**Uncharacterized protein (MTHFD1), Cavia porcellus [H0VMZ6]**

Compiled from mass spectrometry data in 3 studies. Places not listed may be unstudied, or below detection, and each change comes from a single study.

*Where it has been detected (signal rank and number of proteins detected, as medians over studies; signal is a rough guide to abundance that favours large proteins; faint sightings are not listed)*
choroid — rank 390 of 6700 (1 study)
sclera — rank 640 of 6100 (1 study)
retina — rank 830 of 6600 (1 study)
cochlea — rank 570 of 1300 (1 study)

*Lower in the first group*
left ventricle free wall of guinea pig hearts; aortic constriction plus isoproterenol heart failure vs sham control: 1.4-fold (n=4)